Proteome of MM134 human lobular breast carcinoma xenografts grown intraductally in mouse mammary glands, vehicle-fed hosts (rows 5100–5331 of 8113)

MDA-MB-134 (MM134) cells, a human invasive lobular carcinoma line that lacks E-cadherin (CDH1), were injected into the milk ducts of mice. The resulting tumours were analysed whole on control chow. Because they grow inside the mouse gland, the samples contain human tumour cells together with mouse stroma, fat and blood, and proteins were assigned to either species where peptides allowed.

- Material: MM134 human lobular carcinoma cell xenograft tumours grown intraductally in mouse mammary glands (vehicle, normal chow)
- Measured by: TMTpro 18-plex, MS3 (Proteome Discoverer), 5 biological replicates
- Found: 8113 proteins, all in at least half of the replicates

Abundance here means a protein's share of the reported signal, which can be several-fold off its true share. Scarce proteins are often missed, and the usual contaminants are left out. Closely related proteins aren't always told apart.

symbol,description,organism,share (ppm),detected_in
FCSK,L-fucose kinase,Homo sapiens,33,5/5
Map1s,Microtubule-associated protein 1S,Mus musculus,33,5/5
CLGN,Calmegin,Homo sapiens,33,5/5
YAP1,Transcriptional coactivator YAP1,Homo sapiens,33,5/5
Diaph1,Protein diaphanous homolog 1,Mus musculus,33,5/5
OSBPL5,Oxysterol-binding protein-related protein 5,Homo sapiens,33,5/5
Serpind1,Heparin cofactor 2,Mus musculus,33,5/5
APOD,Apolipoprotein D,Homo sapiens,33,5/5
Trim25,E3 ubiquitin/ISG15 ligase TRIM25,Mus musculus,33,5/5
Ripk1,Receptor-interacting serine/threonine-protein kinase 1,Mus musculus,33,5/5
Trmt6,tRNA (adenine(58)-N(1))-methyltransferase non-catalytic subunit TRM6,Mus musculus,33,5/5
Cd74,H-2 class II histocompatibility antigen gamma chain,Mus musculus,33,5/5
Ccdc90b,"Coiled-coil domain-containing protein 90B, mitochondrial",Mus musculus,33,5/5
DERPC,Decreased expression in renal and prostate cancer protein,Homo sapiens,33,5/5
Psmd4,26S proteasome non-ATPase regulatory subunit 4,Mus musculus,33,5/5
AASDHPPT,L-aminoadipate-semialdehyde dehydrogenase-phosphopantetheinyl transferase,Homo sapiens,33,5/5
Adh5,Alcohol dehydrogenase class-3,Mus musculus,33,5/5
Map7d1,MAP7 domain-containing protein 1,Mus musculus,33,5/5
Clmp,CXADR-like membrane protein,Mus musculus,33,5/5
PNO1,RNA-binding protein PNO1,Homo sapiens,33,5/5
GTF2H5,General transcription factor IIH subunit 5,Homo sapiens,33,5/5
Nudt5,ADP-sugar pyrophosphatase,Mus musculus,33,5/5
Arhgap1,Rho GTPase-activating protein 1,Mus musculus,33,5/5
Cryz,Quinone oxidoreductase,Mus musculus,33,5/5
Ptgfrn,Prostaglandin F2 receptor negative regulator,Mus musculus,33,5/5
Actn2,Alpha-actinin-2,Mus musculus,33,5/5
PPFIBP1,Liprin-beta-1,Homo sapiens,33,5/5
TBC1D13,TBC1 domain family member 13,Homo sapiens,33,5/5
Cdh1,Cadherin-1,Mus musculus,33,5/5
GGCX,Vitamin K-dependent gamma-carboxylase,Homo sapiens,33,5/5
PPIL2,RING-type E3 ubiquitin-protein ligase PPIL2,Homo sapiens,33,5/5
DGCR8,Microprocessor complex subunit DGCR8,Homo sapiens,33,3/5
CHD6,Chromodomain-helicase-DNA-binding protein 6,Homo sapiens,33,5/5
SUN1,SUN domain-containing protein 1,Homo sapiens,32,5/5
Pmpcb,Mitochondrial-processing peptidase subunit beta,Mus musculus,32,5/5
MBNL1,Muscleblind-like protein 1,Homo sapiens,32,5/5
WASL,Actin nucleation-promoting factor WASL,Homo sapiens,32,5/5
SAMD4B,Protein Smaug homolog 2,Homo sapiens,32,5/5
PSMD8,26S proteasome non-ATPase regulatory subunit 8,Homo sapiens,32,5/5
Nadk,NAD kinase,Mus musculus,32,5/5
SH3BP2,SH3 domain-binding protein 2,Homo sapiens,32,3/5
Plbd2,Putative phospholipase B-like 2,Mus musculus,32,5/5
Gpd2,"Glycerol-3-phosphate dehydrogenase, mitochondrial",Mus musculus,32,5/5
RNF2,E3 ubiquitin-protein ligase RING2,Homo sapiens,32,5/5
Npr3,Atrial natriuretic peptide receptor 3,Mus musculus,32,5/5
ATP5F1B,"ATP synthase F(1) complex subunit beta, mitochondrial",Homo sapiens,32,5/5
Septin8,Septin-8,Mus musculus,32,5/5
Cetn3,Centrin-3,Mus musculus,32,5/5
NRF1,Nuclear respiratory factor 1,Homo sapiens,32,5/5
Rprd1a,Regulation of nuclear pre-mRNA domain-containing protein 1A,Mus musculus,32,5/5
SCARB1,Scavenger receptor class B member 1,Homo sapiens,32,5/5
COQ8A,"Atypical kinase COQ8A, mitochondrial",Homo sapiens,32,5/5
Commd10,COMM domain-containing protein 10,Mus musculus,32,5/5
TEX264,Testis-expressed protein 264,Homo sapiens,32,5/5
NUDT19,Acyl-coenzyme A diphosphatase NUDT19,Homo sapiens,32,5/5
CLTC,Clathrin heavy chain 1,Homo sapiens,32,5/5
LAD1,Ladinin-1,Homo sapiens,32,5/5
F8A1,40-kDa huntingtin-associated protein,Homo sapiens,32,3/5
CHMP7,Charged multivesicular body protein 7,Homo sapiens,32,5/5
AFF4,AF4/FMR2 family member 4,Homo sapiens,32,5/5
APPL2,DCC-interacting protein 13-beta,Homo sapiens,32,5/5
Idh3a,"Isocitrate dehydrogenase [NAD] subunit alpha, mitochondrial",Mus musculus,32,5/5
Eif2s3x,"Eukaryotic translation initiation factor 2 subunit 3, X-linked",Mus musculus,32,5/5
Lifr,Leukemia inhibitory factor receptor,Mus musculus,32,5/5
NR2F6,Nuclear receptor subfamily 2 group F member 6,Homo sapiens,32,5/5
Arpp19,cAMP-regulated phosphoprotein 19,Mus musculus,32,5/5
Itfg1,T-cell immunomodulatory protein,Mus musculus,32,5/5
Lpp,Lipoma-preferred partner homolog,Mus musculus,32,5/5
Tdg,G/T mismatch-specific thymine DNA glycosylase,Mus musculus,32,5/5
PCBP3,Poly(rC)-binding protein 3,Homo sapiens,32,5/5
Rala,Ras-related protein Ral-A,Mus musculus,32,5/5
KRTCAP3,Keratinocyte-associated protein 3,Homo sapiens,32,5/5
Cox14,Cytochrome c oxidase assembly protein COX14,Mus musculus,32,5/5
Map2k7,Dual specificity mitogen-activated protein kinase kinase 7,Mus musculus,32,5/5
EPHB2,Ephrin type-B receptor 2,Homo sapiens,32,5/5
Snx9,Sorting nexin-9,Mus musculus,32,5/5
DYNC1LI1,Cytoplasmic dynein 1 light intermediate chain 1,Homo sapiens,32,5/5
EP300,Histone acetyltransferase p300,Homo sapiens,32,5/5
Amy1,Alpha-amylase 1,Mus musculus,32,5/5
MTCL2,Microtubule cross-linking factor 2,Homo sapiens,32,5/5
CES3,Carboxylesterase 3,Homo sapiens,32,5/5
FOXK2,Forkhead box protein K2,Homo sapiens,32,5/5
Sestd1,SEC14 domain and spectrin repeat-containing protein 1,Mus musculus,32,5/5
LACTB,"Serine beta-lactamase-like protein LACTB, mitochondrial",Homo sapiens,32,5/5
RAB27A,Ras-related protein Rab-27A,Homo sapiens,32,5/5
Myef2,Myelin expression factor 2,Mus musculus,32,5/5
TDRKH,Tudor and KH domain-containing protein,Homo sapiens,32,5/5
RABL3,Rab-like protein 3,Homo sapiens,32,5/5
Txnip,Thioredoxin-interacting protein,Mus musculus,32,5/5
Hmbs,Porphobilinogen deaminase,Mus musculus,32,5/5
BBS7,BBSome complex member BBS7,Homo sapiens,32,5/5
Gimap4,GTPase IMAP family member 4,Mus musculus,32,5/5
CDK2,Cyclin-dependent kinase 2,Homo sapiens,32,5/5
GHDC,GH3 domain-containing protein,Homo sapiens,32,5/5
UBAC2,Ubiquitin-associated domain-containing protein 2,Homo sapiens,32,5/5
MED21,Mediator of RNA polymerase II transcription subunit 21,Homo sapiens,32,5/5
GPATCH11,G patch domain-containing protein 11,Homo sapiens,32,5/5
DCUN1D1,DCN1-like protein 1,Homo sapiens,32,5/5
CSNK2A2,Casein kinase II subunit alpha',Homo sapiens,32,5/5
Aprt,Adenine phosphoribosyltransferase,Mus musculus,32,5/5
MPG,DNA-3-methyladenine glycosylase,Homo sapiens,32,5/5
PDCD6,Programmed cell death protein 6,Homo sapiens,31,5/5
Slc44a2,Choline transporter-like protein 2,Mus musculus,31,5/5
Ahsp,Alpha-hemoglobin-stabilizing protein,Mus musculus,31,5/5
Acadsb,"Short/branched chain specific acyl-CoA dehydrogenase, mitochondrial",Mus musculus,31,5/5
CCNH,Cyclin-H,Homo sapiens,31,5/5
GATB,"Glutamyl-tRNA(Gln) amidotransferase subunit B, mitochondrial",Homo sapiens,31,5/5
PLCB3,"1-phosphatidylinositol 4,5-bisphosphate phosphodiesterase beta-3",Homo sapiens,31,5/5
C8b,Complement component C8 beta chain,Mus musculus,31,5/5
DCP1A,mRNA-decapping enzyme 1A,Homo sapiens,31,5/5
Scrn2,Secernin-2,Mus musculus,31,5/5
CLSTN1,Calsyntenin-1,Homo sapiens,31,5/5
RBMX2,"RNA-binding motif protein, X-linked 2",Homo sapiens,31,5/5
MFN1,Mitofusin-1,Homo sapiens,31,5/5
Trip6,Thyroid receptor-interacting protein 6,Mus musculus,31,5/5
MICOS13,MICOS complex subunit MIC13,Homo sapiens,31,5/5
EIF2AK4,eIF-2-alpha kinase GCN2,Homo sapiens,31,3/5
IKBKB,Inhibitor of nuclear factor kappa-B kinase subunit beta,Homo sapiens,31,5/5
Pgm2,Phosphopentomutase,Mus musculus,31,5/5
FAM174A,Membrane protein FAM174A,Homo sapiens,31,5/5
ODR4,Protein odr-4 homolog,Homo sapiens,31,5/5
Taok1,Serine/threonine-protein kinase TAO1,Mus musculus,31,5/5
FRG1,Protein FRG1,Homo sapiens,31,5/5
ZBTB7A,Zinc finger and BTB domain-containing protein 7A,Homo sapiens,31,3/5
FBXO7,F-box only protein 7,Homo sapiens,31,5/5
Urod,Uroporphyrinogen decarboxylase,Mus musculus,31,5/5
HSPA13,Heat shock 70 kDa protein 13,Homo sapiens,31,5/5
Gpx7,Glutathione peroxidase 7,Mus musculus,31,5/5
GTF2F1,General transcription factor IIF subunit 1,Homo sapiens,31,5/5
NDUFA13,NADH dehydrogenase [ubiquinone] 1 alpha subcomplex subunit 13,Homo sapiens,31,5/5
Pcmtd1,Protein-L-isoaspartate O-methyltransferase domain-containing protein 1,Mus musculus,31,5/5
Aifm2,Ferroptosis suppressor protein 1,Mus musculus,31,5/5
ZC3H7B,Zinc finger CCCH domain-containing protein 7B,Homo sapiens,31,5/5
TIMP1,Metalloproteinase inhibitor 1,Homo sapiens,31,5/5
CRIP2,Cysteine-rich protein 2,Homo sapiens,31,5/5
Fmod,Fibromodulin,Mus musculus,31,5/5
Ndufa5,NADH dehydrogenase [ubiquinone] 1 alpha subcomplex subunit 5,Mus musculus,31,5/5
Ppm1f,Protein phosphatase 1F,Mus musculus,31,5/5
BCL7A,B-cell CLL/lymphoma 7 protein family member A,Homo sapiens,31,5/5
ZNF706,Zinc finger protein 706,Homo sapiens,31,5/5
SLC44A1,Choline transporter-like protein 1,Homo sapiens,31,3/5
SEC11A,Signal peptidase complex catalytic subunit SEC11A,Homo sapiens,31,5/5
PAOX,Peroxisomal N(1)-acetyl-spermine/spermidine oxidase,Homo sapiens,31,5/5
Bola2,BolA-like protein 2,Mus musculus,31,5/5
INF2,Inverted formin-2,Homo sapiens,31,5/5
INTS14,Integrator complex subunit 14,Homo sapiens,31,5/5
IRAK4,Interleukin-1 receptor-associated kinase 4,Homo sapiens,31,5/5
Sars2,"Serine--tRNA ligase, mitochondrial",Mus musculus,31,5/5
Mif4gd,MIF4G domain-containing protein,Mus musculus,31,5/5
Cdc37,Hsp90 co-chaperone Cdc37,Mus musculus,31,5/5
Cyp2e1,Cytochrome P450 2E1,Mus musculus,31,5/5
Pmpca,Mitochondrial-processing peptidase subunit alpha,Mus musculus,31,5/5
Eml1,Echinoderm microtubule-associated protein-like 1,Mus musculus,31,5/5
TUBG1,Tubulin gamma-1 chain,Homo sapiens,31,5/5
MON2,Protein MON2 homolog,Homo sapiens,31,5/5
GALNT14,Polypeptide N-acetylgalactosaminyltransferase 14,Homo sapiens,31,5/5
Isyna1,Inositol-3-phosphate synthase 1,Mus musculus,31,5/5
Capg,Macrophage-capping protein,Mus musculus,31,5/5
Atp2a2,Sarcoplasmic/endoplasmic reticulum calcium ATPase 2,Mus musculus,31,5/5
C2,Complement C2,Mus musculus,31,5/5
INTS5,Integrator complex subunit 5,Homo sapiens,31,5/5
HEATR3,HEAT repeat-containing protein 3,Homo sapiens,31,5/5
Isoc1,Isochorismatase domain-containing protein 1,Mus musculus,31,5/5
Adk,Adenosine kinase,Mus musculus,31,5/5
Nasp,Nuclear autoantigenic sperm protein,Mus musculus,31,5/5
Prpf18,Pre-mRNA-splicing factor 18,Mus musculus,31,5/5
TAF11,Transcription initiation factor TFIID subunit 11,Homo sapiens,31,5/5
RNF114,E3 ubiquitin-protein ligase RNF114,Homo sapiens,31,5/5
FHOD1,FH1/FH2 domain-containing protein 1,Homo sapiens,31,5/5
Pi4k2a,Phosphatidylinositol 4-kinase type 2-alpha,Mus musculus,31,3/5
Gsdmd,Gasdermin-D,Mus musculus,30,5/5
CAMK2G,Calcium/calmodulin-dependent protein kinase type II subunit gamma,Homo sapiens,30,5/5
RRAS2,Ras-related protein R-Ras2,Homo sapiens,30,5/5
Usp14,Ubiquitin carboxyl-terminal hydrolase 14,Mus musculus,30,5/5
Pkia,cAMP-dependent protein kinase inhibitor alpha,Mus musculus,30,5/5
Ranbp3,Ran-binding protein 3,Mus musculus,30,5/5
WDR26,WD repeat-containing protein 26,Homo sapiens,30,5/5
Ctrb1,Chymotrypsinogen B,Mus musculus,30,5/5
MTA3,Metastasis-associated protein MTA3,Homo sapiens,30,5/5
RAB5C,Ras-related protein Rab-5C,Homo sapiens,30,5/5
CNNM3,Metal transporter CNNM3,Homo sapiens,30,5/5
Gpihbp1,Glycosylphosphatidylinositol-anchored high density lipoprotein-binding protein 1,Mus musculus,30,5/5
NKIRAS1,NF-kappa-B inhibitor-interacting Ras-like protein 1,Homo sapiens,30,5/5
Tmed10,Transmembrane emp24 domain-containing protein 10,Mus musculus,30,5/5
GRAMD1A,Protein Aster-A,Homo sapiens,30,5/5
TTC21B,Tetratricopeptide repeat protein 21B,Homo sapiens,30,5/5
Cpq,Carboxypeptidase Q,Mus musculus,30,5/5
SNRPA1,U2 small nuclear ribonucleoprotein A',Homo sapiens,30,5/5
FNTB,Protein farnesyltransferase subunit beta,Homo sapiens,30,5/5
Col4a2,Collagen alpha-2(IV) chain,Mus musculus,30,5/5
Chchd2,Coiled-coil-helix-coiled-coil-helix domain-containing protein 2,Mus musculus,30,5/5
Synj1,Synaptojanin-1,Mus musculus,30,5/5
NIT1,Deaminated glutathione amidase,Homo sapiens,30,5/5
HS2ST1,Heparan sulfate 2-O-sulfotransferase 1,Homo sapiens,30,5/5
SLC25A20,Mitochondrial carnitine/acylcarnitine carrier protein,Homo sapiens,30,5/5
NCAPG,Condensin complex subunit 3,Homo sapiens,30,5/5
Safb,Scaffold attachment factor B1,Mus musculus,30,5/5
TMEM30A,Cell cycle control protein 50A,Homo sapiens,30,5/5
C11orf54,Ester hydrolase C11orf54,Homo sapiens,30,5/5
Mtmr9,Myotubularin-related protein 9,Mus musculus,30,5/5
TSPYL1,Testis-specific Y-encoded-like protein 1,Homo sapiens,30,5/5
VPS37B,Vacuolar protein sorting-associated protein 37B,Homo sapiens,30,5/5
WDR41,WD repeat-containing protein 41,Homo sapiens,30,5/5
Ndufa2,NADH dehydrogenase [ubiquinone] 1 alpha subcomplex subunit 2,Mus musculus,30,5/5
Gtf2h4,General transcription factor IIH subunit 4,Mus musculus,30,5/5
CDC27,Cell division cycle protein 27 homolog,Homo sapiens,30,5/5
SDHC,"Succinate dehydrogenase cytochrome b560 subunit, mitochondrial",Homo sapiens,30,5/5
MED1,Mediator of RNA polymerase II transcription subunit 1,Homo sapiens,30,5/5
Psip1,PC4 and SFRS1-interacting protein,Mus musculus,30,5/5
GOLPH3L,Golgi phosphoprotein 3-like,Homo sapiens,30,5/5
NCALD,Neurocalcin-delta,Homo sapiens,30,5/5
TMTC3,Protein O-mannosyl-transferase TMTC3,Homo sapiens,30,5/5
MOCS2,Molybdopterin synthase catalytic subunit,Homo sapiens,30,5/5
TYW5,tRNA wybutosine-synthesizing protein 5,Homo sapiens,30,3/5
PITPNM1,Membrane-associated phosphatidylinositol transfer protein 1,Homo sapiens,30,5/5
MIOS,GATOR2 complex protein MIOS,Homo sapiens,30,5/5
Acbd5,Acyl-CoA-binding domain-containing protein 5,Mus musculus,30,5/5
Gart,Trifunctional purine biosynthetic protein adenosine-3,Mus musculus,30,5/5
TBCK,TBC domain-containing protein kinase-like protein,Homo sapiens,30,5/5
Jpt1,Jupiter microtubule associated homolog 1,Mus musculus,30,5/5
Synm,Synemin,Mus musculus,30,5/5
ATXN1,Ataxin-1,Homo sapiens,30,3/5
COX7A2,"Cytochrome c oxidase subunit 7A2, mitochondrial",Homo sapiens,30,5/5
PDCL,Phosducin-like protein,Homo sapiens,30,5/5
UBE3C,Ubiquitin-protein ligase E3C,Homo sapiens,30,5/5
Msrb3,"Methionine-R-sulfoxide reductase B3, mitochondrial",Mus musculus,30,5/5
GPC1,Glypican-1,Homo sapiens,30,5/5
NDUFAF7,"Protein arginine methyltransferase NDUFAF7, mitochondrial",Homo sapiens,30,5/5
Atp5f1a,"ATP synthase F(1) complex subunit alpha, mitochondrial",Mus musculus,30,5/5
Il6st,Interleukin-6 receptor subunit beta,Mus musculus,30,5/5
CEBPZ,CCAAT/enhancer-binding protein zeta,Homo sapiens,30,5/5
PSPH,Phosphoserine phosphatase,Homo sapiens,30,5/5